**Type VI secretion system spike protein VgrG1a (vgrG1a), Pseudomonas aeruginosa**

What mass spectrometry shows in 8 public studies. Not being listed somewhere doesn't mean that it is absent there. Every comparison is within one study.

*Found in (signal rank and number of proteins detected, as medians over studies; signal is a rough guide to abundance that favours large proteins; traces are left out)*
* cultured cells (Pseudomonas aeruginosa with Pseudomonas phage phiKZ)	#1200 of 3000 (2 studies, 960 to 1400)
* cultured cells (Pseudomonas aeruginosa with Pseudomonas phage WCHPA-P1)	#1300 of 3400 (1 study)
* cultured cells	#1600 of 3500 (6 studies, 1100 to 1900)

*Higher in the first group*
* carbenicillin (4 h) vs untreated 4 h control — Pseudomonas aeruginosa clinical isolate LESB58 grown in cation-adjusted Mueller-Hinton broth — 8.1-fold (n=4)
* carbenicillin (4 h) vs untreated 4 h control — Pseudomonas aeruginosa clinical isolate LESlike1 grown in cation-adjusted Mueller-Hinton broth — 7.9-fold (n=4)

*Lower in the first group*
* hydrogen peroxide (2 h) vs untreated 2 h control — Pseudomonas aeruginosa clinical isolate LESB58 grown in cation-adjusted Mueller-Hinton broth — 3-fold (n=4)